**ZEAMMB73_Zm00001d020636 – submitted name: Cysteine proteinase 2, Zea mays [A0A1D6I5B2]**

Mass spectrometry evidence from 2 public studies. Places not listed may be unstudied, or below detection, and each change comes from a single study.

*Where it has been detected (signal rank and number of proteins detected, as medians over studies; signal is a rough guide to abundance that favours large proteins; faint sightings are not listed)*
  root (Zea mays with Herbaspirillum seropedicae)  #100 of 1000 (1 study)
  root  #1500 of 5200 (1 study)

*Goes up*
  live vs autoclaved Andropogon inoculum, both under ambient moisture — roots of greenhouse-grown maize plants inoculated with Andropogon virginicus soil rhizobiota — 1.5x (n=3)